## Leu-Ile-Lys

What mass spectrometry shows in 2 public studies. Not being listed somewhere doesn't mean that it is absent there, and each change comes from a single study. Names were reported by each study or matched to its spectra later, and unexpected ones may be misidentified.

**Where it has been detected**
  cecal contents (Mus musculus) | 1 study
  large intestine contents (Mus musculus) | 1 study
  large intestine contents (Mus musculus with Eggerthella lenta) | 1 study
  small intestine contents (Mus musculus) | 1 study
  small intestine contents (Mus musculus with Eggerthella lenta) | 1 study
  small intestine lumen (microbial community with Homo sapiens) | 1 study
  stool (microbial community with Homo sapiens) | 1 study